== RBM19 (RNA binding motif protein 19), Bos taurus ==

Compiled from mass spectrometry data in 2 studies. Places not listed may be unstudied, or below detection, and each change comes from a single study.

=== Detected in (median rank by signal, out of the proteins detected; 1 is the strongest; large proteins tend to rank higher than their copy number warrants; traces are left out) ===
- myoblasts	rank 2800 of 4800 (1 study)
- granulosa cells	rank 2800 of 4100 (1 study)

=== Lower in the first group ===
- conventional differentiation medium vs undifferentiated myoblasts in myoblast medium [primary bovine myoblast lines derived from skeletal muscle and expanded in culture]: 1.7-fold (n=2)